## I79_025249 40S ribosomal protein S6 in Cricetulus griseus

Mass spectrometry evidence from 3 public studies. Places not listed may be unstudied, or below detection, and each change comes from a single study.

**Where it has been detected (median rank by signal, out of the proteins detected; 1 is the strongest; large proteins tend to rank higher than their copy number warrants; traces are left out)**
CHO-K1GS cells — rank 710 of 4700 (1 study)
CHO-K1 cells — rank 910 of 3700 (2 studies, 740 to 1100)

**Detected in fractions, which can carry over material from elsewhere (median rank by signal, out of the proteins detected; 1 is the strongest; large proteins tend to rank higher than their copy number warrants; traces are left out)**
CHO cells, subcellular fractions pooled — rank 330 of 4600 (1 study)